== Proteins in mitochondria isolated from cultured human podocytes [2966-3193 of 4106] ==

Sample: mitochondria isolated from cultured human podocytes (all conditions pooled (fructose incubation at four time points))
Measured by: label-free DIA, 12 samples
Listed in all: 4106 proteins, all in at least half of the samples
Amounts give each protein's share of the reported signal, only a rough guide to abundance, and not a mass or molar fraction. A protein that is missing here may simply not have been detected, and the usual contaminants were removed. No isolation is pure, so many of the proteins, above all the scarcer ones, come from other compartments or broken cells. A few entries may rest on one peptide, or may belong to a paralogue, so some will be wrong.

rank,gene,share (ppm),seen_in,known_location
2966,RBM12B,24,12/12,
2967,EPB41,24,12/12,cytoplasm and cytoskeleton
2968,INHBA,24,12/12,secreted
2969,FBN1,24,12/12,secreted and extracellular space
2970,ZYX,24,12/12,cytoplasm and cytoskeleton
2971,PPP1R10,24,12/12,nucleus and chromosome
2972,NEMP1,24,12/12,nucleus
2973,FAM20C,24,12/12,Golgi and secreted
2974,FBXL20,24,12/12,cytoplasm
2975,NCAM2,24,12/12,cell membrane
2976,GLOD4,24,12/12,mitochondrion
2977,PRKCI,24,12/12,cytoplasm and membrane
2978,DYNLRB1,24,12/12,cytoplasm and cytoskeleton
2979,MORF4L1,24,12/12,nucleus
2980,DDX24,23,12/12,cytoplasm and nucleus
2981,MAN2A2,23,12/12,Golgi
2982,RHBDD1,23,11/12,endoplasmic reticulum and mitochondrion
2983,SHISA4,23,12/12,membrane
2984,TATDN1,23,12/12,nucleus
2985,DIPK2A,23,10/12,cytoplasmic vesicle and copi-coated vesicle
2986,DDA1,23,11/12,
2987,CD46,23,12/12,cytoplasmic vesicle and secretory vesicle
2988,PIN4,23,12/12,nucleus and nucleolus
2989,ABLIM1,23,12/12,cytoplasm and cytoskeleton
2990,DOCK1/DOCK5,23,12/12,cytoplasm and membrane
2991,DHRS13,23,12/12,secreted
2992,MOSPD2,23,12/12,endoplasmic reticulum
2993,DERA,23,12/12,cytoplasm and cytoplasmic granule
2994,EBAG9,23,12/12,Golgi
2995,SMPD4,23,12/12,endoplasmic reticulum and Golgi
2996,RRP12,23,12/12,nucleus and nucleolus
2997,GPR89A/GPR89B,23,12/12,Golgi
2998,SHKBP1,23,12/12,lysosome
2999,TP53I3,23,12/12,
3000,NOL4/NOL4L,23,11/12,nucleus and nucleolus
3001,TCEA1,23,12/12,nucleus
3002,CLINT1,23,12/12,cytoplasm and perinuclear region
3003,CUL4A/CUL4B,23,12/12,
3004,SMARCA1,23,12/12,nucleus and chromosome
3005,LUZP1,23,12/12,cytoplasm and cytoskeleton
3006,DCTN1,23,12/12,cytoplasm and cytoskeleton
3007,YIF1A,23,12/12,endoplasmic reticulum and Golgi
3008,PANK4,23,10/12,cytoplasm
3009,TK1,23,12/12,cytoplasm
3010,ARG1,23,12/12,cytoplasm and cytoplasmic granule
3011,CYP20A1,23,12/12,membrane
3012,FAT1,23,12/12,cell membrane and nucleus
3013,TPP2,23,12/12,cytoplasm and nucleus
3014,TYK2,23,12/12,
3015,FZD6,23,12/12,membrane and cell membrane
3016,ENPP1,23,12/12,cell membrane and basolateral cell membrane
3017,SDF2L1,23,12/12,endoplasmic reticulum
3018,GCN1,23,12/12,cytoplasm
3019,MPV17L2,23,12/12,membrane and mitochondrion
3020,AP3M1,23,12/12,Golgi and cytoplasmic vesicle membrane
3021,PSMD11,23,12/12,nucleus and cytoplasm
3022,SUPT5H,23,12/12,nucleus
3023,AIMP1,23,12/12,nucleus and cytoplasm
3024,DCTN3,23,12/12,cytoplasm and cytoskeleton
3025,RSU1,23,12/12,
3026,CGN,23,12/12,cell junction and tight junction
3027,EDF1,23,12/12,cytoplasm and nucleus
3028,ZC3H13,22,12/12,nucleus and nucleoplasm
3029,SEPTIN10,22,12/12,cytoplasm and cytoskeleton
3030,SLC20A1,22,12/12,cell membrane
3031,XRCC1,22,12/12,nucleus and chromosome
3032,NACA,22,12/12,cytoplasm and nucleus
3033,PKN2,22,12/12,cytoplasm and nucleus
3034,SQSTM1,22,12/12,cytoplasmic vesicle and autophagosome
3035,SPCS1,22,12/12,endoplasmic reticulum
3036,SPTBN2,22,12/12,cytoplasm and cytoskeleton
3037,TMPPE,22,12/12,membrane
3038,NRP1,22,12/12,secreted and mitochondrion
3039,FOSL1,22,12/12,nucleus
3040,SNRPC,22,12/12,nucleus
3041,TTC9C,22,12/12,
3042,RNF185,22,12/12,mitochondrion and endoplasmic reticulum
3043,NCKAP1,22,12/12,cell membrane and cell projection
3044,RPF1,22,11/12,nucleus and nucleolus
3045,RIOX1,22,12/12,nucleus and nucleolus
3046,RCC2,22,12/12,nucleus and nucleolus
3047,STRN,22,12/12,cytoplasm and membrane
3048,YWHAG,22,12/12,cytoplasm and cytosol
3049,NELFA,22,12/12,nucleus
3050,NSUN5P2/NSUN5,22,12/12,
3051,TEX10,22,12/12,nucleus and nucleoplasm
3052,SIPA1L3,22,12/12,apical cell membrane
3053,PPIE,22,11/12,nucleus
3054,CSNK2A2,22,12/12,nucleus and cytoplasm
3055,RNF149,22,12/12,membrane
3056,ELOA,22,12/12,nucleus
3057,ADRB2,22,12/12,cell membrane and early endosome
3058,CNNM4,22,12/12,cell membrane
3059,TGFB1,22,12/12,secreted and extracellular space
3060,DDX54,22,11/12,nucleus and nucleolus
3061,PLPBP,22,12/12,
3062,ANXA5,22,12/12,
3063,C2CD5,22,12/12,cytoplasmic vesicle membrane and cytoplasm
3064,PLAU,22,12/12,secreted
3065,RACK1,22,12/12,cell membrane and cytoplasm
3066,TXNDC17,22,12/12,cytoplasm
3067,MTFR1,22,12/12,mitochondrion
3068,NOL6,22,12/12,nucleus and nucleolus
3069,C3orf33,22,12/12,membrane and secreted
3070,YY1/ZFP42,22,12/12,nucleus
3071,SUN1,22,12/12,nucleus
3072,STAG1,22,12/12,nucleus and chromosome
3073,SLC25A33,22,12/12,mitochondrion
3074,CKAP2,22,12/12,cytoplasm and cytoskeleton
3075,VCL,22,12/12,cell membrane and cell junction
3076,UBQLN4,22,12/12,nucleus and cytoplasm
3077,PKD2,22,12/12,cell projection and cilium membrane
3078,TRAPPC1,22,12/12,Golgi and endoplasmic reticulum
3079,POLR2C,22,12/12,nucleus
3080,CENPF,22,12/12,cytoplasm and perinuclear region
3081,PEX1,22,12/12,cytoplasm and cytosol
3082,EFCAB14,22,12/12,
3083,CCDC50,22,12/12,cytoplasm
3084,F3,22,12/12,membrane and secreted
3085,TRIM32,22,12/12,cytoplasm and mitochondrion
3086,MLYCD,22,12/12,cytoplasm and mitochondrion
3087,METTL9,21,10/12,endoplasmic reticulum and mitochondrion
3088,PRKAA1,21,12/12,cytoplasm and nucleus
3089,ENTPD4,21,12/12,cytoplasmic vesicle and autophagosome membrane
3090,PEX6,21,12/12,cytoplasm and cytosol
3091,OSBPL5,21,12/12,endoplasmic reticulum
3092,PPIH,21,12/12,nucleus and cytoplasm
3093,STX18,21,12/12,endoplasmic reticulum and Golgi
3094,GALNT14,21,12/12,Golgi
3095,SELENOM,21,12/12,cytoplasm and perinuclear region
3096,FOXP1,21,11/12,nucleus
3097,RPS6KA4,21,12/12,nucleus
3098,NOC3L,21,12/12,nucleus and nucleolus
3099,LGALS3,21,12/12,cytoplasm and nucleus
3100,FAM83H,21,12/12,cytoplasm and cytoskeleton
3101,TULP3,21,12/12,nucleus and cell membrane
3102,TWNK,21,12/12,mitochondrion
3103,GABARAPL2,21,12/12,cytoplasmic vesicle and autophagosome
3104,PSMA4,21,12/12,cytoplasm and nucleus
3105,EDEM3,21,12/12,endoplasmic reticulum
3106,SNTB1,21,12/12,cell membrane and sarcolemma
3107,CDC40,21,12/12,nucleus
3108,UFM1,21,12/12,nucleus and cytoplasm
3109,NUP188,21,12/12,nucleus and nuclear pore complex
3110,ATRN,21,12/12,cell membrane and secreted
3111,AP3B1,21,12/12,cytoplasmic vesicle and clathrin-coated vesicle membrane
3112,LYAR,21,12/12,nucleus and nucleolus
3113,MBNL2/MBNL1,21,12/12,nucleus and cytoplasm
3114,METAP1D,21,12/12,mitochondrion
3115,FLVCR1,21,12/12,cell membrane and mitochondrion
3116,WDR33,21,12/12,nucleus
3117,AQR,21,11/12,nucleus and nucleoplasm
3118,MAD1L1,21,12/12,nucleus and chromosome
3119,NUP42,21,12/12,nucleus and nuclear pore complex
3120,TRIP11,21,12/12,Golgi and cytoplasm
3121,POLR2D,21,10/12,nucleus
3122,ATM,21,12/12,nucleus and cytoplasmic vesicle
3123,EXOSC5,21,10/12,nucleus and nucleolus
3124,FKBP10,21,11/12,endoplasmic reticulum
3125,SUMF1,21,12/12,endoplasmic reticulum
3126,FAM241A,21,12/12,membrane
3127,SUCO,21,12/12,rough endoplasmic reticulum membrane
3128,UFD1,21,12/12,nucleus and cytoplasm
3129,MBD3,21,11/12,nucleus and chromosome
3130,LPGAT1,21,12/12,endoplasmic reticulum
3131,MED13,21,11/12,nucleus
3132,PTRHD1,21,12/12,
3133,SLC15A4,21,12/12,lysosome and endosome membrane
3134,TNS2/TNS3/TNS1,21,12/12,cell junction and focal adhesion
3135,RBBP5,21,12/12,nucleus
3136,PTPN13,21,12/12,cytoplasm and cytoskeleton
3137,AP1S1,21,12/12,Golgi and cytoplasmic vesicle membrane
3138,TMT1B,21,12/12,endoplasmic reticulum and lipid droplet
3139,YKT6,21,12/12,cytoplasm and cytosol
3140,PCBD1,21,11/12,cytoplasm and nucleus
3141,KDM1A,21,12/12,nucleus and chromosome
3142,SBF2,21,12/12,cytoplasm and perinuclear region
3143,TMEM222,21,12/12,membrane and cell projection
3144,GNPAT,21,12/12,peroxisome
3145,EIF2AK3,21,12/12,endoplasmic reticulum
3146,DDX10,21,12/12,cytoplasm and nucleus
3147,NIF3L1,21,12/12,cytoplasm and nucleus
3148,G3BP2,21,12/12,cytoplasm and stress granule
3149,S100A11,21,12/12,cytoplasm and nucleus
3150,TYSND1,21,12/12,peroxisome
3151,SLC38A2,21,12/12,cell membrane
3152,LGALS7,21,12/12,cytoplasm and nucleus
3153,CNEP1R1,21,12/12,nucleus and cytoplasm
3154,GPAT4,21,12/12,endoplasmic reticulum
3155,LSM2,21,12/12,nucleus
3156,PCM1,21,12/12,cytoplasm and cytoskeleton
3157,POLR2E,21,12/12,nucleus and nucleolus
3158,SLFN11,21,12/12,nucleus and chromosome
3159,KIFC3,21,12/12,cell junction and adherens junction
3160,PHF14,21,11/12,nucleus and chromosome
3161,NAXD,21,12/12,mitochondrion
3162,CDKN2AIP,21,12/12,nucleus and nucleoplasm
3163,MAP7D1,21,12/12,cytoplasm and cytoskeleton
3164,OSMR,21,12/12,membrane
3165,PSMB6,20,12/12,cytoplasm and nucleus
3166,PCYT1A/PCYT1B,20,12/12,cytoplasm and cytosol
3167,BST2,20,12/12,Golgi and cell membrane
3168,PKMYT1,20,12/12,endoplasmic reticulum and Golgi
3169,MPHOSPH10,20,12/12,nucleus and nucleolus
3170,SELENOT,20,12/12,endoplasmic reticulum
3171,ERH,20,12/12,nucleus
3172,NCOA5,20,12/12,nucleus
3173,UNC93B1,20,12/12,endoplasmic reticulum and endosome
3174,STBD1,20,12/12,preautophagosomal structure membrane and endoplasmic reticulum
3175,PI4K2B,20,12/12,cytoplasm and cytosol
3176,MAPK1,20,11/12,cytoplasm and cytoskeleton
3177,PHF2/PHF8,20,12/12,nucleus and nucleolus
3178,EBI3,20,12/12,secreted
3179,AKAP8,20,11/12,nucleus and nucleolus
3180,SPPL2A,20,12/12,late endosome membrane and lysosome
3181,UQCRH/UQCRHL,20,12/12,mitochondrion
3182,MTRF1,20,12/12,mitochondrion
3183,THOC5,20,12/12,nucleus and cytoplasm
3184,PDCD6IP,20,12/12,cytoplasm and cytosol
3185,KIAA1549,20,12/12,membrane and cell projection
3186,ETV6,20,12/12,nucleus
3187,ABI1,20,12/12,cytoplasm and nucleus
3188,PATJ,20,12/12,cell junction and tight junction
3189,ORC2,20,12/12,nucleus
3190,KANK1,20,12/12,cytoplasm and cell cortex
3191,PPP1CC,20,12/12,cytoplasm and nucleus
3192,MCFD2,20,7/12,endoplasmic reticulum and Golgi
3193,WDR12,20,12/12,nucleus and nucleolus